**UL104 (Portal protein) in Human cytomegalovirus [F5HBR4]**

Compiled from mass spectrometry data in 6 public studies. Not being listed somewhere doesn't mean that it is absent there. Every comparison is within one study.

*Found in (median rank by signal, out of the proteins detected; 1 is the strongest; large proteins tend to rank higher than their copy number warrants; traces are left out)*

HFFF2 cells (Homo sapiens with Human betaherpesvirus 5); rank 1200 of 6800 (1 study)
HFFF-TERT fibroblasts (Homo sapiens with Human betaherpesvirus 5); rank 2000 of 7000 (2 studies, 1100 to 3000)
fibroblasts (Homo sapiens with human cytomegalovirus); rank 2700 of 6600 (1 study)

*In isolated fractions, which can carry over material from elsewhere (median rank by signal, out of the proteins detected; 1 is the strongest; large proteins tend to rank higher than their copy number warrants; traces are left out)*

virions (Human betaherpesvirus 5 with Homo sapiens); rank 180 of 2300 (2 studies, 100 to 260)